## I79_003696 (Bcl-2-associated transcription factor 1) in Cricetulus griseus

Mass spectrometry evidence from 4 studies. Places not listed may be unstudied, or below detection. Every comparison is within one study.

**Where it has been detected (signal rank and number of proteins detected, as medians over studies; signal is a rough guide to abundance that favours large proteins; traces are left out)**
- CHO-K1GS cells; no. 1300 of 4700 (1 study)
- CHO-K1 cells; no. 1400 of 3700 (4 studies, 460 to 1900)

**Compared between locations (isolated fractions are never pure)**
- small extracellular vesicles vs soluble host cell protein, late death phase — Cricetulus griseus CHO-K1 cells — quantified only in HCP late death (n=2)